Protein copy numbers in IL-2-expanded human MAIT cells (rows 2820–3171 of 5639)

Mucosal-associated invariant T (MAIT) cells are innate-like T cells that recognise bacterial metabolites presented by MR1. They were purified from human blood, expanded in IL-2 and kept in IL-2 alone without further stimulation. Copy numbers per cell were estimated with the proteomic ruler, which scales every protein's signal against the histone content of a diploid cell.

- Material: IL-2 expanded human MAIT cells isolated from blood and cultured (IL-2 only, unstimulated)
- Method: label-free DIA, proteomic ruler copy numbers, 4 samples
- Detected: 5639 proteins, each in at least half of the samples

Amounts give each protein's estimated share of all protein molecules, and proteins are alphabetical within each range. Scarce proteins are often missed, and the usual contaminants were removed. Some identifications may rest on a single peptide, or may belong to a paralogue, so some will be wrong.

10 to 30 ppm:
Gene	Accession	Protein
ACOX3	O15254	Peroxisomal acyl-coenzyme A oxidase 3
ACSF3	Q4G176	Malonate--CoA ligase ACSF3, mitochondrial
ADD1	P35611	Alpha-adducin
AIDA	Q96BJ3	Axin interactor, dorsalization-associated protein
ALG1	Q9BT22	Chitobiosyldiphosphodolichol beta-mannosyltransferase
ANAPC7	Q9UJX3	Anaphase-promoting complex subunit 7
ANKFY1	Q9P2R3	Rabankyrin-5
AP1G2	O75843	AP-1 complex subunit gamma-like 2
APIP	Q96GX9	Methylthioribulose-1-phosphate dehydratase
ARFIP1	P53367	Arfaptin-1
ARID3B	Q8IVW6	AT-rich interactive domain-containing protein 3B
ARSA	P15289	Arylsulfatase A
C17orf75	Q9HAS0	Protein Njmu-R1
CARD11	Q9BXL7	Caspase recruitment domain-containing protein 11
CARD19	Q96LW7	Caspase recruitment domain-containing protein 19
CBL	P22681	E3 ubiquitin-protein ligase CBL
CCDC134	Q9H6E4	Coiled-coil domain-containing protein 134
CCDC51	Q96ER9	Mitochondrial potassium channel
CCM2	Q9BSQ5	Cerebral cavernous malformations 2 protein
CHMP1B	Q7LBR1	Charged multivesicular body protein 1b
COX7A2	P14406	Cytochrome c oxidase subunit 7A2, mitochondrial
CRELD2	Q6UXH1	Protein disulfide isomerase CRELD2
CRNKL1	Q9BZJ0	Crooked neck-like protein 1
CTBS	Q01459	Di-N-acetylchitobiase
CUL4B	Q13620	Cullin-4B
CYTH1	Q15438	Cytohesin-1
CYTH4	Q9UIA0	Cytohesin-4
DCTN6	O00399	Dynactin subunit 6
DCUN1D5	Q9BTE7	DCN1-like protein 5
DDX31	Q9H8H2	ATP-dependent DNA helicase DDX31
DENND1C	Q8IV53	DENN domain-containing protein 1C
DHODH	Q02127	Dihydroorotate dehydrogenase (quinone), mitochondrial
DNTTIP2	Q5QJE6	Deoxynucleotidyltransferase terminal-interacting protein 2
DOLPP1	Q86YN1	Dolichyldiphosphatase 1
DPM3	Q9P2X0	Dolichol-phosphate mannosyltransferase subunit 3
DTD1	Q8TEA8	D-aminoacyl-tRNA deacylase 1
ELP1	O95163	Elongator complex protein 1
ELP3	Q9H9T3	Elongator complex protein 3
ERGIC3	Q9Y282	Endoplasmic reticulum-Golgi intermediate compartment protein 3
FANCI	Q9NVI1	Fanconi anemia group I protein
FHL3	Q13643	Four and a half LIM domains protein 3
GAPVD1	Q14C86	GTPase-activating protein and VPS9 domain-containing protein 1
GMEB1	Q9Y692	Glucocorticoid modulatory element-binding protein 1
GSK3A	P49840	Glycogen synthase kinase-3 alpha
HACD2	Q6Y1H2	Very-long-chain (3R)-3-hydroxyacyl-CoA dehydratase 2
HEATR1	Q9H583	HEAT repeat-containing protein 1
HLA-E	P13747	HLA class I histocompatibility antigen, alpha chain E
HTRA2	O43464	Serine protease HTRA2, mitochondrial
IFI30	P13284	Gamma-interferon-inducible lysosomal thiol reductase
INTS11	Q5TA45	Integrator complex subunit 11
INTS3	Q68E01	Integrator complex subunit 3
ISCU	Q9H1K1	Iron-sulfur cluster assembly enzyme ISCU
JMJD6	Q6NYC1	Bifunctional arginine demethylase and lysyl-hydroxylase JMJD6
JUND	P17535	Transcription factor JunD
KIN	O60870	DNA/RNA-binding protein KIN17
KRAS	P01116	GTPase KRas
KRI1	Q8N9T8	Protein KRI1 homolog
LAG3	P18627	Lymphocyte activation gene 3 protein
LARP1	Q6PKG0	La-related protein 1
LMAN2L	Q9H0V9	VIP36-like protein
LMF2	Q9BU23	Lipase maturation factor 2
LPGAT1	Q92604	Acyl-CoA:lysophosphatidylglycerol acyltransferase 1
LSM3	P62310	U6 snRNA-associated Sm-like protein LSm3
LTB	Q06643	Lymphotoxin-beta
MACF1	Q9UPN3	Microtubule-actin cross-linking factor 1, isoforms 1/2/3/4/5
MAPK8	P45983	Mitogen-activated protein kinase 8
MCCC1	Q96RQ3	Methylcrotonoyl-CoA carboxylase subunit alpha, mitochondrial
MED20	Q9H944	Mediator of RNA polymerase II transcription subunit 20
MFF	Q9GZY8	Mitochondrial fission factor
MIA2	Q96PC5	Melanoma inhibitory activity protein 2
MMGT1	Q8N4V1	ER membrane protein complex subunit 5
MOSPD2	Q8NHP6	Motile sperm domain-containing protein 2
MRPL27	Q9P0M9	Large ribosomal subunit protein bL27m
MRPL30	Q8TCC3	Large ribosomal subunit protein uL30m
MRPS15	P82914	Small ribosomal subunit protein uS15m
NARS2	Q96I59	Asparaginyl-tRNA synthetase
NCF4	Q15080	Neutrophil cytosol factor 4
NT5C2	P49902	Cytosolic purine 5'-nucleotidase
NXT2/NXT1	Q9NPJ8	NTF2-related export protein 2
PACSIN2	Q9UNF0	Protein kinase C and casein kinase substrate in neurons protein 2
PARN	O95453	Poly(A)-specific ribonuclease PARN
PDPR	Q8NCN5	Pyruvate dehydrogenase phosphatase regulatory subunit, mitochondrial
PEX16	Q9Y5Y5	Peroxisomal membrane protein PEX16
PIP4P1	Q86T03	Type 1 phosphatidylinositol 4,5-bisphosphate 4-phosphatase
PLIN2	Q99541	Perilipin-2
POLR1D	P0DPB6	DNA-directed RNA polymerases I and III subunit RPAC2
PPIL2	Q13356	RING-type E3 ubiquitin-protein ligase PPIL2
PPIL4	Q8WUA2	Peptidyl-prolyl cis-trans isomerase-like 4
PRMT3	O60678	Protein arginine N-methyltransferase 3
PRNP	P04156	Major prion protein
PSMG2	Q969U7	Proteasome assembly chaperone 2
QTRT1	Q9BXR0	Queuine tRNA-ribosyltransferase catalytic subunit 1
RANBP9	Q96S59	Ran-binding protein 9
RB1	P06400	Retinoblastoma-associated protein
RBM34	P42696	RNA-binding protein 34
REXO2	Q9Y3B8	Oligoribonuclease, mitochondrial
RNGTT	O60942	mRNA-capping enzyme
RUFY1	Q96T51	RUN and FYVE domain-containing protein 1
SIGMAR1	Q99720	Sigma non-opioid intracellular receptor 1
SLAMF7	Q9NQ25	SLAM family member 7
SLC4A1AP	Q9BWU0	Kanadaptin
SNX20	Q7Z614	Sorting nexin-20
SOS1	Q07889	Son of sevenless homolog 1
SPRYD4	Q8WW59	SPRY domain-containing protein 4
STUB1	Q9UNE7	E3 ubiquitin-protein ligase CHIP
STX5	Q13190	Syntaxin-5
SYTL2	Q9HCH5	Synaptotagmin-like protein 2
SZRD1	Q7Z422	SUZ RNA-binding domain-containing
TAB1	Q15750	TGF-beta-activated kinase 1 and MAP3K7-binding protein 1
THAP11	Q96EK4	THAP domain-containing protein 11
THEMIS2	Q5TEJ8	Protein THEMIS2
THOC1	Q96FV9	THO complex subunit 1
TMBIM6	P55061	Bax inhibitor 1
TMEM70	Q9BUB7	Transmembrane protein 70, mitochondrial
TMX2	Q9Y320	Thioredoxin-related transmembrane protein 2
TOMM20	Q15388	Mitochondrial import receptor subunit TOM20 homolog
TOR4A	Q9NXH8	Torsin-4A
TRIM22	Q8IYM9	E3 ubiquitin-protein ligase TRIM22
TRIM26	Q12899	Tripartite motif-containing protein 26
TRMT6	Q9UJA5	tRNA (adenine(58)-N(1))-methyltransferase non-catalytic subunit TRM6
TUBGCP2	Q9BSJ2	Gamma-tubulin complex component 2
TXNRD2	Q9NNW7	Thioredoxin reductase 2, mitochondrial
UNC119B	A6NIH7	Protein unc-119 homolog B
WDR76	Q9H967	WD repeat-containing protein 76
WIPI2	Q9Y4P8	WD repeat domain phosphoinositide-interacting protein 2
ZFR	Q96KR1	Zinc finger RNA-binding protein
ZNF22	P17026	Zinc finger protein 22
ZNF428	Q96B54	Zinc finger protein 428

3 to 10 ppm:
Symbol	Accession	Name
ABAT	P80404	4-aminobutyrate aminotransferase, mitochondrial
ABHD11	Q8NFV4	sn-1-specific diacylglycerol lipase ABHD11
ABI1	Q8IZP0	Abl interactor 1
ABR	Q12979	Active breakpoint cluster region-related protein
ACTR10	Q9NZ32	Actin-related protein 10
AGFG2	O95081	Arf-GAP domain and FG repeat-containing protein 2
AGPAT3	Q9NRZ7	1-acyl-sn-glycerol-3-phosphate acyltransferase gamma
AKAP17A	Q02040	A-kinase anchor protein 17A
AKAP8	O43823	A-kinase anchor protein 8
AKNA	Q7Z591	Microtubule organization protein AKNA
AKT2	P31751	RAC-beta serine/threonine-protein kinase
ALAD	P13716	Delta-aminolevulinic acid dehydratase
ARFGAP1	Q8N6T3	ADP-ribosylation factor GTPase-activating protein 1
ARID1A	O14497	AT-rich interactive domain-containing protein 1A
ARIH1	Q9Y4X5	E3 ubiquitin-protein ligase ARIH1
ARMC1	Q9NVT9	Armadillo repeat-containing protein 1
ARMC10	Q8N2F6	Armadillo repeat-containing protein 10
ATAD3B	Q5T9A4	ATPase family AAA domain-containing protein 3B
AUH	Q13825	Methylglutaconyl-CoA hydratase, mitochondrial
B3GAT3	O94766	Galactosylgalactosylxylosylprotein 3-beta-glucuronosyltransferase 3
BCAS2	O75934	Pre-mRNA-splicing factor SPF27
BCL2L13	Q9BXK5	Bcl-2-like protein 13
BCS1L	Q9Y276	Mitochondrial chaperone BCS1
BDH2	Q9BUT1	Dehydrogenase/reductase SDR family member 6
BORCS6	Q96GS4	BLOC-1-related complex subunit 6
BRCC3	P46736	Lys-63-specific deubiquitinase BRCC36
BRD4	O60885	Bromodomain-containing protein 4
C2CD5	Q86YS7	C2 domain-containing protein 5
C8orf82	Q6P1X6	UPF0598 protein C8orf82
CA5B	Q9Y2D0	Carbonic anhydrase 5B, mitochondrial
CARM1	Q86X55	Histone-arginine methyltransferase CARM1
CBLB	Q13191	E3 ubiquitin-protein ligase CBL-B
CCDC86	Q9H6F5	Coiled-coil domain-containing protein 86
CCNK	O75909	Cyclin-K
CCZ1B/CCZ1	P86790	Vacuolar fusion protein CCZ1 homolog B
CDCA5	Q96FF9	Sororin
CDKN1B	P46527	Cyclin-dependent kinase inhibitor 1B
CEACAM1	P13688	Cell adhesion molecule CEACAM1
CHMP7	Q8WUX9	Charged multivesicular body protein 7
CLNS1A	P54105	Methylosome subunit pICln
CNPY4	Q8N129	Protein canopy homolog 4
COA3	Q9Y2R0	Cytochrome c oxidase assembly factor 3 homolog, mitochondrial
COLGALT1	Q8NBJ5	Procollagen galactosyltransferase 1
COMTD1	Q86VU5	Catechol O-methyltransferase domain-containing protein 1
COX17	Q14061	Cytochrome c oxidase copper chaperone
CUL4A	Q13619	Cullin-4A
CWC27	Q6UX04	Spliceosome-associated protein CWC27 homolog
CYLD	Q9NQC7	Ubiquitin carboxyl-terminal hydrolase CYLD
DDX20	Q9UHI6	Probable ATP-dependent RNA helicase DDX20
DEGS1	O15121	Sphingolipid delta(4)-desaturase DES1
DERA	Q9Y315	Deoxyribose-phosphate aldolase
DGLUCY	Q7Z3D6	D-glutamate cyclase, mitochondrial
DIDO1	Q9BTC0	Death-inducer obliterator 1
DNAJC1	Q96KC8	DnaJ homolog subfamily C member 1
DNAJC19	Q96DA6	Mitochondrial import inner membrane translocase subunit TIM14
DOK1	Q99704	Docking protein 1
DPP9	Q86TI2	Dipeptidyl peptidase 9
EFL1	Q7Z2Z2	Elongation factor-like GTPase 1
EIF1B	O60739	Eukaryotic translation initiation factor 1b
EIF2B2	P49770	Translation initiation factor eIF2B subunit beta
EIF4E2	O60573	Eukaryotic translation initiation factor 4E type 2
EIPR1	Q53HC9	EARP and GARP complex-interacting protein 1
ELMOD2	Q8IZ81	ELMO domain-containing protein 2
ELP2	Q6IA86	Elongator complex protein 2
EMC10	Q5UCC4	ER membrane protein complex subunit 10
EPB41L2	O43491	Band 4.1-like protein 2
ERLEC1	Q96DZ1	Endoplasmic reticulum lectin 1
EXOC2	Q96KP1	Exocyst complex component 2
FAM210A	Q96ND0	Protein FAM210A
FAM91A1	Q658Y4	Protein FAM91A1
FBXL8	Q96CD0	F-box/LRR-repeat protein 8
FLI1	Q01543	Friend leukemia integration 1 transcription factor
FMR1	Q06787	Fragile X messenger ribonucleoprotein 1
FOXRED1	Q96CU9	FAD-dependent oxidoreductase domain-containing protein 1
FSD1	Q9BTV5	Fibronectin type III and SPRY domain-containing protein 1
FTSJ3	Q8IY81	pre-rRNA 2'-O-ribose RNA methyltransferase FTSJ3
GDE1	Q9NZC3	Glycerophosphodiester phosphodiesterase 1
GEMIN5	Q8TEQ6	Gem-associated protein 5
GFAP	P14136	Glial fibrillary acidic protein
GGACT	Q9BVM4	Gamma-glutamylaminecyclotransferase
GNPAT	O15228	Dihydroxyacetone phosphate acyltransferase
GTF3C4	Q9UKN8	General transcription factor 3C polypeptide 4
HDAC7	Q8WUI4	Histone deacetylase 7
HDHD2	Q9H0R4	Haloacid dehalogenase-like hydrolase domain-containing protein 2
HERC4	Q5GLZ8	Probable E3 ubiquitin-protein ligase HERC4
HMCES	Q96FZ2	Abasic site processing protein HMCES
HOOK3	Q86VS8	Protein Hook homolog 3
HS1BP3	Q53T59	HCLS1-binding protein 3
HTATIP2	Q9BUP3	Protein HTATIP2
ICMT	O60725	Protein-S-isoprenylcysteine O-methyltransferase
ICOS	Q9Y6W8	Inducible T-cell costimulator
INTS14	Q96SY0	Integrator complex subunit 14
IRF2BP2	Q7Z5L9	Interferon regulatory factor 2-binding protein 2
IRGQ	Q8WZA9	Immunity-related GTPase family Q protein
ITGAM	P11215	Integrin alpha-M
KIAA1143	Q96AT1	Uncharacterized protein KIAA1143
LANCL2	Q9NS86	LanC-like protein 2
LARS2	Q15031	Leucine--tRNA ligase, mitochondrial
LEMD3	Q9Y2U8	Inner nuclear membrane protein Man1
LPCAT4	Q643R3	Lysophospholipid acyltransferase LPCAT4
LRRC57	Q8N9N7	Leucine-rich repeat-containing protein 57
LRRC58	Q96CX6	Leucine-rich repeat-containing protein 58
LRRC8C	Q8TDW0	Volume-regulated anion channel subunit LRRC8C
LRWD1	Q9UFC0	Leucine-rich repeat and WD repeat-containing protein 1
MAP2K6	P52564	Dual specificity mitogen-activated protein kinase kinase 6
MARK2	Q7KZI7	Serine/threonine-protein kinase MARK2
MAZ	P56270	Myc-associated zinc finger protein
MED27	Q6P2C8	Mediator of RNA polymerase II transcription subunit 27
MFAP1	P55081	Microfibrillar-associated protein 1
MGAT2	Q10469	Alpha-1,6-mannosyl-glycoprotein 2-beta-N-acetylglucosaminyltransferase
MRPL3	P09001	Large ribosomal subunit protein uL3m
MRPL54	Q6P161	Large ribosomal subunit protein mL54
MRPL57	Q9BQC6	Large ribosomal subunit protein mL63
NADSYN1	Q6IA69	Glutamine-dependent NAD(+) synthetase
NAPRT	Q6XQN6	Nicotinate phosphoribosyltransferase
NCSTN	Q92542	Nicastrin
NFATC2IP	Q8NCF5	NFATC2-interacting protein
NHLRC2	Q8NBF2	NHL repeat-containing protein 2
NOC2L	Q9Y3T9	Nucleolar complex protein 2 homolog
NOL11	Q9H8H0	Nucleolar protein 11
NPTN	Q9Y639	Neuroplastin
NRDC	O43847	Nardilysin
NSMCE3	Q96MG7	Non-structural maintenance of chromosomes element 3 homolog
NT5C3A	Q9H0P0	Cytosolic 5'-nucleotidase 3A
ORC6	Q9Y5N6	Origin recognition complex subunit 6
OTUD6B	Q8N6M0	Deubiquitinase OTUD6B
PARP14	Q460N5	Protein mono-ADP-ribosyltransferase PARP14
PAXBP1	Q9Y5B6	PAX3- and PAX7-binding protein 1
PCBD2	Q9H0N5	Pterin-4-alpha-carbinolamine dehydratase 2
PCCB	P05166	Propionyl-CoA carboxylase beta chain, mitochondrial
PDF	Q9HBH1	Peptide deformylase, mitochondrial
PDHX	O00330	Pyruvate dehydrogenase protein X component, mitochondrial
PDLIM7	Q9NR12	PDZ and LIM domain protein 7
PDXP	Q96GD0	Chronophin
PI4KA	P42356	Phosphatidylinositol 4-kinase alpha
PMF1	Q6P1K2	Polyamine-modulated factor 1
POLD3	Q15054	DNA polymerase delta subunit 3
PPIG	Q13427	Peptidyl-prolyl cis-trans isomerase G
PPOX	P50336	Protoporphyrinogen oxidase
PPP2R5C	Q13362	Serine/threonine-protein phosphatase 2A 56 kDa regulatory subunit gamma isoform
PPP2R5E	Q16537	Serine/threonine-protein phosphatase 2A 56 kDa regulatory subunit epsilon isoform
PPP3CB	P16298	Serine/threonine-protein phosphatase 2B catalytic subunit beta isoform
PRKCD	Q05655	Protein kinase C delta type
PRP4K	Q13523	Serine/threonine-protein kinase PRP4 homolog
PSME3IP1	Q9GZU8	PSME3-interacting protein
PTPN2	P17706	Tyrosine-protein phosphatase non-receptor type 2
PTRH1	Q86Y79	Peptidyl-tRNA hydrolase
PWP1	Q13610	Periodic tryptophan protein 1 homolog
PXN	P49023	Paxillin
RAB33A	Q14088	Ras-related protein Rab-33A
RAB39B	Q96DA2	Ras-related protein Rab-39B
RABGGTA	Q92696	Geranylgeranyl transferase type-2 subunit alpha
RAMAC	Q9BTL3	RNA guanine-N7 methyltransferase activating subunit
RBM10	P98175	RNA-binding protein 10
RELB	Q01201	Transcription factor RelB
RETREG3	Q86VR2	Reticulophagy regulator 3
RETSAT	Q6NUM9	All-trans-retinol 13,14-reductase
RFX5	P48382	DNA-binding protein RFX5
RING1	Q06587	E3 ubiquitin-protein ligase RING1
RIPK1	Q13546	Receptor-interacting serine/threonine-protein kinase 1
RNF113A	O15541	E3 ubiquitin-protein ligase RNF113A
RNF114	Q9Y508	E3 ubiquitin-protein ligase RNF114
RNF20	Q5VTR2	E3 ubiquitin-protein ligase BRE1A
RNF40	O75150	E3 ubiquitin-protein ligase BRE1B
RORC	P51449	Nuclear receptor ROR-gamma
RP2	O75695	Protein XRP2
RPRD2	Q5VT52	Regulation of nuclear pre-mRNA domain-containing protein 2
RRM2B	Q7LG56	Ribonucleoside-diphosphate reductase subunit M2 B
SAMD9	Q5K651	Sterile alpha motif domain-containing protein 9
SCYL1	Q96KG9	N-terminal kinase-like protein
SDHD	O14521	Succinate dehydrogenase [ubiquinone] cytochrome b small subunit, mitochondrial
SEC24A	O95486	Protein transport protein Sec24A
SEC24B	O95487	Protein transport protein Sec24B
SHFL	Q9NUL5	Shiftless antiviral inhibitor of ribosomal frameshifting protein
SLC1A4	P43007	Neutral amino acid transporter A
SLC25A19	Q9HC21	Mitochondrial thiamine pyrophosphate carrier
SLFN11	Q7Z7L1	Schlafen family member 11
SMARCAD1	Q9H4L7	SWI/SNF-related matrix-associated actin-dependent regulator of chromatin subfamily A containing DEAD/H box 1
SNX8	Q9Y5X2	Sorting nexin-8
SP110	Q9HB58	Sp110 nuclear body protein
SP3	Q02447	Transcription factor Sp3
SRPK1	Q96SB4	SRSF protein kinase 1
SRXN1	Q9BYN0	Sulfiredoxin-1
STAU1	O95793	Double-stranded RNA-binding protein Staufen homolog 1
STRBP	Q96SI9	Spermatid perinuclear RNA-binding protein
SYNE2	Q8WXH0	Nesprin-2
TAF6	P49848	Transcription initiation factor TFIID subunit 6
TARS2	Q9BW92	Threonine--tRNA ligase, mitochondrial
TBC1D10A	Q9BXI6	TBC1 domain family member 10A
TCF25	Q9BQ70	Ribosome quality control complex subunit TCF25
TENT2	Q6PIY7	Poly(A) RNA polymerase GLD2
TFIP11	Q9UBB9	Tuftelin-interacting protein 11
TIMM22	Q9Y584	Mitochondrial import inner membrane translocase subunit Tim22
TIMM29	Q9BSF4	Mitochondrial import inner membrane translocase subunit Tim29
TMED1	Q13445	Transmembrane emp24 domain-containing protein 1
TMEM106B	Q9NUM4	Transmembrane protein 106B
TMEM167B	Q9NRX6	Protein kish-B
TMIGD2	Q96BF3	Transmembrane and immunoglobulin domain-containing protein 2
TNFSF14	O43557	Tumor necrosis factor ligand superfamily member 14
TOM1	O60784	Target of Myb1 membrane trafficking protein
TOR1B	O14657	Torsin-1B
TRMT2A	Q8IZ69	tRNA (uracil-5-)-methyltransferase homolog A
TRMT61A	Q96FX7	tRNA (adenine(58)-N(1))-methyltransferase catalytic subunit TRMT61A
TSPAN14	Q8NG11	Tetraspanin-14
TUBGCP3	Q96CW5	Gamma-tubulin complex component 3
UAP1L1	Q3KQV9	UDP-N-acetylhexosamine pyrophosphorylase-like protein 1
UBXN4	Q92575	UBX domain-containing protein 4
UBXN6	Q9BZV1	UBX domain-containing protein 6
UCK2	Q9BZX2	Uridine-cytidine kinase 2
UQCC2	Q9BRT2	Ubiquinol-cytochrome c reductase complex assembly factor 2
USP10	Q14694	Ubiquitin carboxyl-terminal hydrolase 10
USP9X	Q93008	Ubiquitin carboxyl-terminal hydrolase 9X
UTP18	Q9Y5J1	U3 small nucleolar RNA-associated protein 18 homolog
VPS11	Q9H270	Vacuolar protein sorting-associated protein 11 homolog
WDR70	Q9NW82	WD repeat-containing protein 70
WDR74	Q6RFH5	WD repeat-containing protein 74
WTAP	Q15007	Pre-mRNA-splicing regulator WTAP
YIF1B	Q5BJH7	Protein YIF1B
YIPF5	Q969M3	Protein YIPF5
YTHDF1	Q9BYJ9	YTH domain-containing family protein 1
ZC3H14	Q6PJT7	Zinc finger CCCH domain-containing protein 14
ZC3H18	Q86VM9	Zinc finger CCCH domain-containing protein 18
ZNF326	Q5BKZ1	DBIRD complex subunit ZNF326
ZNF622	Q969S3	Cytoplasmic 60S subunit biogenesis factor ZNF622